Title: Zinc finger protein 680 (ZNF680) in Homo sapiens

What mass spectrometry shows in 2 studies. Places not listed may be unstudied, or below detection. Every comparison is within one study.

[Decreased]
  day 2 vs day 0 of neuronal differentiation — H9 human embryonic stem cells differentiating into induced neurons by NGN2 induction — 1.8-fold (n=2)
  day 4 vs day 0 of neuronal differentiation — H9 human embryonic stem cells differentiating into induced neurons by NGN2 induction — 2.1-fold (n=2)
  day 6 vs day 0 of neuronal differentiation — H9 human embryonic stem cells differentiating into induced neurons by NGN2 induction — 2.8-fold (n=2)
  day 8 vs day 0 of neuronal differentiation — H9 human embryonic stem cells differentiating into induced neurons by NGN2 induction — 2.8-fold (n=2); this study has 2 more such comparisons
  compound T (48 h) vs DMSO — human LNCaP cells — 2.8-fold (n=3)